**sars-1 – Probable serine--tRNA ligase, cytoplasmic in Caenorhabditis elegans**

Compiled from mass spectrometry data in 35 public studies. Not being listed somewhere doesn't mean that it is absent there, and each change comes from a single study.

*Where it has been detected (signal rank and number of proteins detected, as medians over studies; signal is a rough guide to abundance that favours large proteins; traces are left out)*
whole animal | rank 310 of 4300 (5 studies, 220 to 370)
embryo | rank 220 of 1900 (1 study)
L4 larva | rank 310 of 3800 (2 studies, 280 to 350)
young adult | rank 300 of 3000 (4 studies, 160 to 370)
larva | rank 320 of 3300 (1 study)
whole body | rank 400 of 4900 (10 studies, middle half 240 to 420)
gonad | rank 310 of 2500 (1 study)
dauer larva | rank 350 of 3100 (1 study)
gravid adult | rank 380 of 3400 (1 study)
whole organism | rank 420 of 3800 (7 studies, 130 to 560)
adult worm | rank 320 of 2100 (1 study)
whole worm | rank 270 of 1400 (1 study)
intestine | rank 520 of 2100 (1 study)
germline | rank 400 of 720 (1 study)

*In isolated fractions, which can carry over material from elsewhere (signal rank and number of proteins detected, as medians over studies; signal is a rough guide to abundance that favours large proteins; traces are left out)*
whole-animal lysate, insoluble fraction | rank 270 of 2700 (1 study)
whole-animal lysate, soluble fraction | rank 420 of 4000 (1 study)
whole animal, insoluble fraction | rank 450 of 3900 (1 study)
L4 larva, mitochondria | rank 970 of 5900 (1 study)